**Danio rerio cox6c (Cytochrome c oxidase subunit 6C) [Q6ZM23]**

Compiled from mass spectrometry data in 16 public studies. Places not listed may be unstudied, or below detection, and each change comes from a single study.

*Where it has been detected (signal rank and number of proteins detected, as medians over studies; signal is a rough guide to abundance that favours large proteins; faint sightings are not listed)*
  atrium	#140 of 5300 (1 study)
  ventricle	#130 of 5000 (1 study)
  liver	#180 of 5200 (1 study)
  larval trunk	#210 of 5700 (1 study)
  tectum and habenula	#75 of 720 (1 study)
  heart atrium	#110 of 830 (1 study)
  heart ventricle	#84 of 440 (1 study)
  telencephalon	#120 of 700 (1 study)
  medulla oblongata	#140 of 580 (1 study)
  heart	#310 of 1200 (1 study)
  eye	#460 of 1700 (2 studies, 270 to 650)
  endothelial cells	#510 of 2000 (1 study)
  larva	#450 of 1300 (1 study)
  embryo	#800 of 3800 (1 study)
  PAC2 cells	#1200 of 6400 (1 study)
  testis	#700 of 1100 (1 study)
  sperm	#1900 of 4700 (1 study)

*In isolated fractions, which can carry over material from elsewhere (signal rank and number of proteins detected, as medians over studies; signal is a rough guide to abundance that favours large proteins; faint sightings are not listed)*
  heart ventricle, decellularized extracellular matrix	#70 of 360 (1 study)
  heart ventricle, half-decellularized extracellular matrix	#72 of 370 (1 study)
  skeletal muscle, mitochondria	#160 of 1100 (1 study)